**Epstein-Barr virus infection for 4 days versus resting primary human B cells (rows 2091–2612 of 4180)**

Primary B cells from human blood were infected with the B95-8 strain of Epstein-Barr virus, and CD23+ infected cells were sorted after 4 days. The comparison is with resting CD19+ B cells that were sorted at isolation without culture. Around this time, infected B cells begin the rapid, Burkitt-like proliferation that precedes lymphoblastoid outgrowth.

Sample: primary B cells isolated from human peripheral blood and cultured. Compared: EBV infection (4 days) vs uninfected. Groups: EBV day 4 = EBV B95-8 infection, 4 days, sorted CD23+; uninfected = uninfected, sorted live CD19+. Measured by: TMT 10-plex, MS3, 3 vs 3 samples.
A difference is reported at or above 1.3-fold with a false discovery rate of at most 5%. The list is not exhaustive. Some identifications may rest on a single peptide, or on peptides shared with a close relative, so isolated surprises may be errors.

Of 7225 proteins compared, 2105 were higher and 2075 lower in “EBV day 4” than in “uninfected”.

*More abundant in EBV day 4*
- MAGEH1 | 1.9×, 3/3 agree
- GIGYF2 | 1.9×, 3/3 agree
- MPP1 | 1.9×, 3/3 agree
- IPO5 | 1.9×, 3/3 agree
- EIF4EBP1 | 1.9×, 3/3 agree
- FAM193B | 1.9×, 3/3 agree
- TSEN2 | 1.9×, 3/3 agree
- SETD7 | 1.9×, 2/2 agree
- LONP2 | 1.9×, 2/2 agree
- OCRL | 1.9×, 3/3 agree
- WDR55 | 1.9×, 3/3 agree
- CDC34 | 1.9×, 2/2 agree
- SEC11C | 1.9×, 3/3 agree
- GTPBP10 | 1.9×, 3/3 agree
- HMGCR | 1.9×, 3/3 agree
- TMEM126B | 1.9×, 3/3 agree
- EEF1B2 | 1.9×, 3/3 agree
- NAA50 | 1.9×, 3/3 agree
- ATXN10 | 1.9×, 3/3 agree
- EIF2S2 | 1.9×, 3/3 agree
- POLR1H | 1.9×, 3/3 agree
- DCAF13 | 1.9×, 3/3 agree
- ZNF444 | 1.9×, 2/2 agree
- PALB2 | 1.9×, 3/3 agree
- SPTY2D1 | 1.9×, 3/3 agree
- MRPS23 | 1.9×, 3/3 agree
- TST | 1.9×, 3/3 agree
- SLFN11 | 1.9×, 3/3 agree
- MACROD1 | 1.9×, 3/3 agree
- CD59 | 1.9×, 3/3 agree
- TRMT5 | 1.9×, 3/3 agree
- SDHAF3 | 1.9×, 2/2 agree
- SERBP1 | 1.9×, 3/3 agree
- IPO7 | 1.9×, 3/3 agree
- UTP18 | 1.9×, 3/3 agree
- TMEM131 | 1.9×, 3/3 agree
- TMCO1 | 1.9×, 3/3 agree
- SLC7A6 | 1.9×, 3/3 agree
- SMARCC1 | 1.9×, 3/3 agree
- GAS7 | 1.9×, 3/3 agree
- JPT2 | 1.9×, 3/3 agree
- OSBPL1A | 1.9×, 2/2 agree
- PTDSS2 | 1.9×, 3/3 agree
- UTP15 | 1.9×, 3/3 agree
- TOMM22 | 1.9×, 3/3 agree
- ZNF609 | 1.9×, 3/3 agree
- KATNA1 | 1.9×, 3/3 agree
- IFI35 | 1.9×, 3/3 agree
- CUSTOS | 1.9×, 3/3 agree
- MRPS10 | 1.9×, 3/3 agree
- NOP16 | 1.9×, 3/3 agree
- ACBD5 | 1.9×, 3/3 agree
- ZUP1 | 1.9×, 3/3 agree
- HEATR1 | 1.9×, 3/3 agree
- NSD1 | 1.9×, 3/3 agree
- ACSL4 | 1.9×, 3/3 agree
- TIMM44 | 1.9×, 3/3 agree
- GLRX3 | 1.9×, 3/3 agree
- DPH1 | 1.9×, 3/3 agree
- GEMIN5 | 1.9×, 3/3 agree
- PM20D2 | 1.9×, 3/3 agree
- MRPS11 | 1.9×, 3/3 agree
- ZNF608 | 1.9×, 3/3 agree
- TEFM | 1.9×, 3/3 agree
- FOXRED1 | 1.9×, 3/3 agree
- MTA3 | 1.9×, 3/3 agree
- MREG | 1.9×, 2/2 agree
- POP1 | 1.9×, 3/3 agree
- PCM1 | 1.9×, 3/3 agree
- TMX2 | 1.9×, 3/3 agree
- POLR1E | 1.9×, 3/3 agree
- ERO1B | 1.9×, 2/2 agree
- DICER1 | 1.9×, 3/3 agree
- PTPRE | 1.9×, 3/3 agree
- DHX30 | 1.9×, 3/3 agree
- HAUS1 | 1.9×, 3/3 agree
- DUSP10 | 1.8×, 2/2 agree
- DNAJC25 | 1.8×, 3/3 agree
- POLR1A | 1.8×, 3/3 agree
- MANEA | 1.8×, 3/3 agree
- ETNK1 | 1.8×, 3/3 agree
- TTC13 | 1.8×, 3/3 agree
- CACUL1 | 1.8×, 2/2 agree
- ARFIP2 | 1.8×, 3/3 agree
- QPRT | 1.8×, 3/3 agree
- CHD1 | 1.8×, 3/3 agree
- DUS2 | 1.8×, 3/3 agree
- PMS2CL | 1.8×, 2/2 agree
- DAP3 | 1.8×, 3/3 agree
- ZNF330 | 1.8×, 3/3 agree
- PDLIM7 | 1.8×, 3/3 agree
- CTNND1 | 1.8×, 3/3 agree
- ARHGAP35 | 1.8×, 3/3 agree
- METTL13 | 1.8×, 3/3 agree
- RTN4 | 1.8×, 3/3 agree
- SLC25A22 | 1.8×, 3/3 agree
- RILPL2 | 1.8×, 3/3 agree
- NARF | 1.8×, 3/3 agree
- STAU1 | 1.8×, 3/3 agree
- MIPEP | 1.8×, 3/3 agree
- UTP4 | 1.8×, 3/3 agree
- GNL3 | 1.8×, 3/3 agree
- ZDHHC13 | 1.8×, 3/3 agree
- MMAB | 1.8×, 3/3 agree
- APPBP2 | 1.8×, 2/2 agree
- XPO5 | 1.8×, 3/3 agree
- NAA10 | 1.8×, 3/3 agree
- SETD3 | 1.8×, 3/3 agree
- MRPS18B | 1.8×, 3/3 agree
- MRPS34 | 1.8×, 3/3 agree
- EEF2K | 1.8×, 3/3 agree
- RGS10 | 1.8×, 3/3 agree
- TMEM214 | 1.8×, 3/3 agree
- GPR180 | 1.8×, 2/2 agree
- EPB41L5 | 1.8×, 3/3 agree
- KIF21A | 1.8×, 3/3 agree
- P3H1 | 1.8×, 3/3 agree
- TIMM23 | 1.8×, 3/3 agree
- PPAN | 1.8×, 3/3 agree
- IDE | 1.8×, 3/3 agree
- FTSJ3 | 1.8×, 3/3 agree
- PABPC1 | 1.8×, 3/3 agree
- SLC35B2 | 1.8×, 3/3 agree
- WRN | 1.8×, 3/3 agree
- LPCAT4 | 1.8×, 3/3 agree
- LYRM2 | 1.8×, 3/3 agree
- KLC2 | 1.8×, 3/3 agree
- IFT74 | 1.8×, 3/3 agree
- CHMP5 | 1.8×, 3/3 agree
- MTHFD1 | 1.8×, 3/3 agree
- MEMO1 | 1.8×, 3/3 agree
- MLH1 | 1.8×, 3/3 agree
- UTP20 | 1.8×, 3/3 agree
- PXN | 1.8×, 3/3 agree
- DNAJA1 | 1.8×, 3/3 agree
- HSBP1 | 1.8×, 3/3 agree
- WDR43 | 1.8×, 3/3 agree
- EIF2S3 | 1.8×, 3/3 agree
- HSPD1 | 1.8×, 3/3 agree
- TSFM | 1.8×, 3/3 agree
- MRPS5 | 1.8×, 3/3 agree
- DMAC2 | 1.8×, 3/3 agree
- PARP4 | 1.8×, 3/3 agree
- TTC19 | 1.8×, 3/3 agree
- SLX4IP | 1.8×, 2/2 agree
- MRPS16 | 1.8×, 3/3 agree
- MRPS14 | 1.8×, 3/3 agree
- MRPS28 | 1.8×, 3/3 agree
- PARP2 | 1.8×, 3/3 agree
- ACAT2 | 1.8×, 3/3 agree
- TRMT1 | 1.8×, 3/3 agree
- MTF2 | 1.8×, 3/3 agree
- EIF2S1 | 1.8×, 3/3 agree
- AIMP1 | 1.8×, 3/3 agree
- NMI | 1.8×, 3/3 agree
- MFN1 | 1.8×, 3/3 agree
- NOP53 | 1.8×, 3/3 agree
- IFIH1 | 1.8×, 3/3 agree
- TCF25 | 1.8×, 3/3 agree
- ZFAND5 | 1.8×, 3/3 agree
- BMS1 | 1.8×, 3/3 agree
- NCF4 | 1.8×, 3/3 agree
- ZNF395 | 1.8×, 2/2 agree
- SRGN | 1.8×, 2/2 agree
- UBE2G2 | 1.8×, 3/3 agree
- ERGIC3 | 1.8×, 3/3 agree
- NOC2L | 1.8×, 3/3 agree
- EMC8 | 1.8×, 3/3 agree
- PHYH | 1.8×, 2/2 agree
- PLOD3 | 1.8×, 3/3 agree
- EXD2 | 1.8×, 3/3 agree
- IFT88 | 1.8×, 2/2 agree
- DDX3X | 1.8×, 3/3 agree
- RPS27A | 1.8×, 3/3 agree
- EEF2 | 1.8×, 3/3 agree
- RPL19 | 1.8×, 3/3 agree
- RIOK3 | 1.8×, 3/3 agree
- DDX28 | 1.8×, 3/3 agree
- TBC1D4 | 1.8×, 3/3 agree
- RCHY1 | 1.8×, 3/3 agree
- TARBP2 | 1.8×, 3/3 agree
- UTP14A | 1.8×, 3/3 agree
- NLE1 | 1.8×, 3/3 agree
- WDR36 | 1.8×, 3/3 agree
- TUBA1B | 1.8×, 3/3 agree
- PMPCB | 1.8×, 3/3 agree
- SIRPA | 1.8×, 2/2 agree
- CCDC61 | 1.8×, 2/2 agree
- RPL36 | 1.8×, 3/3 agree
- DDB2 | 1.8×, 3/3 agree
- GNL2 | 1.8×, 3/3 agree
- POLR1G | 1.8×, 3/3 agree
- TDP2 | 1.8×, 3/3 agree
- NIFK | 1.8×, 3/3 agree
- GLA | 1.8×, 3/3 agree
- TTC1 | 1.8×, 3/3 agree
- RHEB | 1.8×, 3/3 agree
- RPS4Y1 | 1.8×, 3/3 agree
- OTUD6B | 1.8×, 3/3 agree
- RPUSD3 | 1.8×, 3/3 agree
- DNAJB4 | 1.8×, 3/3 agree
- PSMG4 | 1.8×, 3/3 agree
- RBM47 | 1.8×, 3/3 agree
- ENOSF1 | 1.8×, 3/3 agree
- NOC4L | 1.8×, 3/3 agree
- CRCP | 1.8×, 3/3 agree
- SLC20A2 | 1.8×, 2/2 agree
- DDX51 | 1.8×, 3/3 agree
- FARP2 | 1.8×, 3/3 agree
- CHP1 | 1.8×, 3/3 agree
- NGDN | 1.8×, 3/3 agree
- RBBP7 | 1.8×, 3/3 agree
- EEF1D | 1.8×, 3/3 agree
- PNPT1 | 1.8×, 3/3 agree
- PWP2 | 1.8×, 3/3 agree
- ZNHIT3 | 1.8×, 3/3 agree
- PFKP | 1.8×, 3/3 agree
- POLR1B | 1.8×, 3/3 agree
- INVS | 1.8×, 2/2 agree
- STUB1 | 1.8×, 3/3 agree
- MMGT1 | 1.8×, 2/2 agree
- HSPA8 | 1.8×, 3/3 agree
- MRTO4 | 1.8×, 3/3 agree
- RFC5 | 1.8×, 3/3 agree
- DYNC2LI1 | 1.8×, 2/2 agree
- ZNF595 | 1.7×, 2/2 agree
- REV3L | 1.7×, 2/2 agree
- DTYMK | 1.7×, 3/3 agree
- RPL7 | 1.7×, 3/3 agree
- PPID | 1.7×, 3/3 agree
- TIMMDC1 | 1.7×, 3/3 agree
- RANGRF | 1.7×, 3/3 agree
- SUZ12 | 1.7×, 3/3 agree
- TACC3 | 1.7×, 3/3 agree
- UBA52 | 1.7×, 3/3 agree
- CCDC47 | 1.7×, 3/3 agree
- SATB1 | 1.7×, 3/3 agree
- ARID3B | 1.7×, 3/3 agree
- CD48 | 1.7×, 3/3 agree
- RCL1 | 1.7×, 3/3 agree
- TOE1 | 1.7×, 3/3 agree
- NUCB2 | 1.7×, 3/3 agree
- RUNX3 | 1.7×, 3/3 agree
- HSPB1 | 1.7×, 3/3 agree
- RRP12 | 1.7×, 3/3 agree
- PFAS | 1.7×, 3/3 agree
- NAA15 | 1.7×, 3/3 agree
- MRPS15 | 1.7×, 3/3 agree
- BIRC2 | 1.7×, 3/3 agree
- VAMP8 | 1.7×, 3/3 agree
- MRPL39 | 1.7×, 3/3 agree
- GARS1 | 1.7×, 3/3 agree
- HAUS8 | 1.7×, 3/3 agree
- BAG4 | 1.7×, 2/2 agree
- AAMP | 1.7×, 3/3 agree
- DESI2 | 1.7×, 2/2 agree
- SKIL | 1.7×, 3/3 agree
- NMD3 | 1.7×, 3/3 agree
- QARS1 | 1.7×, 3/3 agree
- TTC27 | 1.7×, 3/3 agree
- BLVRA | 1.7×, 3/3 agree

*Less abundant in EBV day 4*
- RMC1 | 1.8×, 2/2 agree
- OSGEP | 1.8×, 3/3 agree
- PDCD4 | 1.8×, 3/3 agree
- RAB14 | 1.8×, 3/3 agree
- CSK | 1.8×, 3/3 agree
- EMSY | 1.8×, 3/3 agree
- ANXA7 | 1.8×, 3/3 agree
- ARFIP1 | 1.8×, 3/3 agree
- HCLS1 | 1.8×, 3/3 agree
- NCK1 | 1.8×, 3/3 agree
- BRCC3 | 1.8×, 3/3 agree
- CYFIP1 | 1.8×, 3/3 agree
- GGA2 | 1.8×, 3/3 agree
- SP1 | 1.8×, 3/3 agree
- CYB5R3 | 1.8×, 2/2 agree
- UQCRB | 1.8×, 3/3 agree
- TRAPPC14 | 1.8×, 3/3 agree
- RRAS2 | 1.8×, 3/3 agree
- SLC25A12 | 1.8×, 3/3 agree
- LENG1 | 1.8×, 3/3 agree
- CTSH | 1.8×, 3/3 agree
- ARHGEF1 | 1.8×, 3/3 agree
- NT5C | 1.8×, 3/3 agree
- ADD3 | 1.8×, 3/3 agree
- LMCD1 | 1.8×, 3/3 agree
- FNTA | 1.8×, 3/3 agree
- HSCB | 1.8×, 3/3 agree
- RALB | 1.8×, 3/3 agree
- UQCRC1 | 1.8×, 3/3 agree
- ARHGAP17 | 1.8×, 3/3 agree
- SEPHS1 | 1.8×, 3/3 agree
- RIC8A | 1.8×, 3/3 agree
- CBR4 | 1.8×, 3/3 agree
- DTNBP1 | 1.8×, 3/3 agree
- FLNC | 1.8×, 3/3 agree
- GAA | 1.8×, 3/3 agree
- SLC25A1 | 1.8×, 3/3 agree
- TBC1D31 | 1.8×, 3/3 agree
- KDM2A | 1.8×, 3/3 agree
- BLOC1S2 | 1.8×, 3/3 agree
- PPCS | 1.8×, 3/3 agree
- AP1S2 | 1.8×, 3/3 agree
- NNT | 1.8×, 3/3 agree
- MAPK3 | 1.8×, 3/3 agree
- UVRAG | 1.8×, 3/3 agree
- CARD8 | 1.8×, 3/3 agree
- NDUFA13 | 1.8×, 3/3 agree
- EVL | 1.7×, 3/3 agree
- CD44 | 1.7×, 3/3 agree
- YDJC | 1.7×, 3/3 agree
- MFN2 | 1.7×, 3/3 agree
- ERBIN | 1.7×, 3/3 agree
- CZIB | 1.7×, 3/3 agree
- HSD17B8 | 1.7×, 3/3 agree
- ZBTB24 | 1.7×, 3/3 agree
- PLXNC1 | 1.7×, 3/3 agree
- RASA2 | 1.7×, 3/3 agree
- CIAO3 | 1.7×, 2/2 agree
- VASP | 1.7×, 3/3 agree
- HIBCH | 1.7×, 3/3 agree
- PIK3CB | 1.7×, 3/3 agree
- PRCP | 1.7×, 3/3 agree
- CTTN | 1.7×, 3/3 agree
- METTL14 | 1.7×, 3/3 agree
- COMMD7 | 1.7×, 3/3 agree
- BTF3L4 | 1.7×, 3/3 agree
- UQCRH | 1.7×, 3/3 agree
- PI4K2A | 1.7×, 3/3 agree
- ITSN1 | 1.7×, 3/3 agree
- ANGEL2 | 1.7×, 3/3 agree
- ACO1 | 1.7×, 3/3 agree
- PRRC1 | 1.7×, 3/3 agree
- MTMR12 | 1.7×, 3/3 agree
- ZHX2 | 1.7×, 3/3 agree
- WDSUB1 | 1.7×, 3/3 agree
- ARPC5 | 1.7×, 3/3 agree
- ATP6V0A1 | 1.7×, 3/3 agree
- RAPGEF2 | 1.7×, 3/3 agree
- MTMR1 | 1.7×, 3/3 agree
- DHTKD1 | 1.7×, 3/3 agree
- BTLA | 1.7×, 3/3 agree
- DENND5B | 1.7×, 3/3 agree
- YY1 | 1.7×, 3/3 agree
- PPA2 | 1.7×, 3/3 agree
- SIPA1 | 1.7×, 3/3 agree
- MSRA | 1.7×, 3/3 agree
- OARD1 | 1.7×, 3/3 agree
- ZBTB5 | 1.7×, 2/2 agree
- FAHD1 | 1.7×, 3/3 agree
- ELMO1 | 1.7×, 3/3 agree
- HDGF | 1.7×, 3/3 agree
- ACYP1 | 1.7×, 3/3 agree
- IRF2 | 1.7×, 3/3 agree
- BCL11A | 1.7×, 3/3 agree
- UBA7 | 1.7×, 3/3 agree
- ACBD7 | 1.7×, 2/2 agree
- SART3 | 1.7×, 3/3 agree
- FAM98B | 1.7×, 3/3 agree
- HADH | 1.7×, 3/3 agree
- DIABLO | 1.7×, 3/3 agree
- CUL5 | 1.7×, 3/3 agree
- CTBP1 | 1.7×, 3/3 agree
- GNB1 | 1.7×, 3/3 agree
- MTIF3 | 1.7×, 3/3 agree
- HNRNPUL1 | 1.7×, 3/3 agree
- MAF1 | 1.7×, 3/3 agree
- PIP4K2B | 1.7×, 3/3 agree
- KDM6B | 1.7×, 3/3 agree
- TAF5 | 1.7×, 3/3 agree
- MYL12B | 1.7×, 3/3 agree
- TALDO1 | 1.7×, 3/3 agree
- GNB2 | 1.7×, 3/3 agree
- ZDHHC2 | 1.7×, 3/3 agree
- COX7A2L | 1.7×, 3/3 agree
- METTL3 | 1.7×, 3/3 agree
- RIPK1 | 1.7×, 3/3 agree
- EDF1 | 1.7×, 3/3 agree
- FCMR | 1.7×, 3/3 agree
- EFR3A | 1.7×, 3/3 agree
- HADHB | 1.7×, 3/3 agree
- EP400 | 1.7×, 3/3 agree
- LY75 | 1.7×, 3/3 agree
- BORCS7 | 1.7×, 3/3 agree
- MXRA7 | 1.7×, 2/2 agree
- BCR | 1.7×, 3/3 agree
- RPS6KA4 | 1.7×, 3/3 agree
- FAM107B | 1.7×, 3/3 agree
- TCEA1 | 1.7×, 3/3 agree
- CWF19L2 | 1.7×, 3/3 agree
- USP11 | 1.7×, 3/3 agree
- NUDT18 | 1.7×, 3/3 agree
- DOCK2 | 1.7×, 3/3 agree
- CAPN7 | 1.7×, 3/3 agree
- SUB1 | 1.7×, 3/3 agree
- WIPI2 | 1.7×, 3/3 agree
- DNAJB1 | 1.7×, 3/3 agree
- PLEKHO2 | 1.7×, 3/3 agree
- TBC1D1 | 1.7×, 3/3 agree
- ACTR3B | 1.7×, 3/3 agree
- TRIQK | 1.7×, 2/2 agree
- STIM2 | 1.7×, 3/3 agree
- TIMM8A | 1.7×, 3/3 agree
- PPP3R1 | 1.7×, 3/3 agree
- ARGLU1 | 1.7×, 3/3 agree
- LIMD1 | 1.7×, 3/3 agree
- TAF3 | 1.7×, 3/3 agree
- S100A4 | 1.7×, 3/3 agree
- SPCS2 | 1.7×, 3/3 agree
- CHTOP | 1.7×, 3/3 agree
- SH3GLB1 | 1.7×, 3/3 agree
- MTCH1 | 1.7×, 2/2 agree
- KLC4 | 1.7×, 3/3 agree
- P2RX4 | 1.7×, 3/3 agree
- ZBP1 | 1.7×, 3/3 agree
- RO60 | 1.7×, 3/3 agree
- CAB39 | 1.7×, 3/3 agree
- DBP from Epstein-Barr virus | 1.7×, 3/3 agree
- ACTR2 | 1.7×, 3/3 agree
- BCL7A | 1.7×, 3/3 agree
- FBXL4 | 1.7×, 3/3 agree
- MYO9B | 1.7×, 3/3 agree
- PAN2 | 1.7×, 3/3 agree
- MCCC1 | 1.7×, 3/3 agree
- SDF2 | 1.7×, 3/3 agree
- TBC1D9 | 1.7×, 3/3 agree
- RNF170 | 1.7×, 3/3 agree
- PRR12 | 1.7×, 3/3 agree
- XPO7 | 1.7×, 3/3 agree
- RFXAP | 1.7×, 3/3 agree
- USF1 | 1.7×, 3/3 agree
- TPD52L2 | 1.7×, 3/3 agree
- LILRB1 | 1.7×, 3/3 agree
- PRKAA1 | 1.7×, 3/3 agree
- OSTF1 | 1.7×, 3/3 agree
- BNIP3L | 1.7×, 3/3 agree
- STK17A | 1.7×, 3/3 agree
- PDHA1 | 1.7×, 3/3 agree
- PDHB | 1.7×, 3/3 agree
- TBXAS1 | 1.7×, 3/3 agree
- DHRS1 | 1.7×, 3/3 agree
- DEK | 1.7×, 3/3 agree
- PLCL2 | 1.7×, 3/3 agree
- PTPA | 1.7×, 3/3 agree
- NEK9 | 1.7×, 3/3 agree
- PTPN7 | 1.7×, 3/3 agree
- THNSL1 | 1.7×, 3/3 agree
- TPM1 | 1.7×, 3/3 agree
- DNAJC8 | 1.7×, 3/3 agree
- CARMIL1 | 1.7×, 3/3 agree
- CLIC1 | 1.7×, 3/3 agree
- SLC44A2 | 1.7×, 3/3 agree
- SPTBN2 | 1.7×, 3/3 agree
- AP1M1 | 1.7×, 3/3 agree
- GDPGP1 | 1.7×, 3/3 agree
- MAP3K3 | 1.7×, 3/3 agree
- PRPSAP1 | 1.7×, 3/3 agree
- FAM133A | 1.7×, 3/3 agree
- NEMP1 | 1.7×, 3/3 agree
- ASAP1 | 1.7×, 3/3 agree
- PTPN6 | 1.7×, 3/3 agree
- CD19 | 1.7×, 3/3 agree
- MAST3 | 1.7×, 3/3 agree
- MYH9 | 1.7×, 3/3 agree
- SPATA20 | 1.7×, 3/3 agree
- NSD3 | 1.7×, 3/3 agree
- PPOX | 1.7×, 3/3 agree
- RETREG2 | 1.7×, 2/2 agree
- THAP12 | 1.7×, 3/3 agree
- DNTTIP1 | 1.7×, 3/3 agree
- SARS2 | 1.7×, 3/3 agree
- ATP2B1 | 1.7×, 3/3 agree
- PRPF38B | 1.7×, 3/3 agree
- TGFBRAP1 | 1.7×, 3/3 agree
- RAP2B | 1.7×, 3/3 agree
- SLTM | 1.7×, 3/3 agree
- SMAP | 1.7×, 3/3 agree
- RELB | 1.7×, 3/3 agree
- VPS50 | 1.7×, 3/3 agree
- ANXA2 | 1.7×, 3/3 agree
- ALDH16A1 | 1.6×, 3/3 agree
- FECH | 1.6×, 3/3 agree
- WAS | 1.6×, 3/3 agree
- FNIP1 | 1.6×, 3/3 agree
- ARPC2 | 1.6×, 3/3 agree
- MTRES1 | 1.6×, 3/3 agree
- RABEP1 | 1.6×, 3/3 agree
- DMAP1 | 1.6×, 3/3 agree
- MYH11 | 1.6×, 3/3 agree
- ZNF48 | 1.6×, 3/3 agree
- ITFG2 | 1.6×, 3/3 agree
- TIMM9 | 1.6×, 3/3 agree
- RASSF2 | 1.6×, 3/3 agree
- FHL1 | 1.6×, 3/3 agree
- NDUFS6 | 1.6×, 3/3 agree
- TBC1D9B | 1.6×, 3/3 agree
- ING3 | 1.6×, 3/3 agree
- TRIM34 | 1.6×, 3/3 agree
- DHRS7 | 1.6×, 3/3 agree
- BBX | 1.6×, 3/3 agree
- ZNF407 | 1.6×, 3/3 agree
- BORCS6 | 1.6×, 3/3 agree
- AMDHD2 | 1.6×, 3/3 agree
- SIPA1L1 | 1.6×, 3/3 agree
- TINF2 | 1.6×, 3/3 agree
- ACOT9 | 1.6×, 3/3 agree
- CCDC9 | 1.6×, 3/3 agree
- CNPY3 | 1.6×, 3/3 agree
- PANK2 | 1.6×, 3/3 agree
- UBR1 | 1.6×, 3/3 agree
- BRD3 | 1.6×, 3/3 agree
- STX5 | 1.6×, 3/3 agree
- GRHPR | 1.6×, 3/3 agree
- IKZF1 | 1.6×, 3/3 agree
- INO80 | 1.6×, 3/3 agree
- PPIL3 | 1.6×, 3/3 agree
- MROH1 | 1.6×, 3/3 agree
- CIRBP | 1.6×, 3/3 agree
- MSANTD2 | 1.6×, 3/3 agree
- DEAF1 | 1.6×, 3/3 agree
- DENND10 | 1.6×, 3/3 agree
- ACP6 | 1.6×, 3/3 agree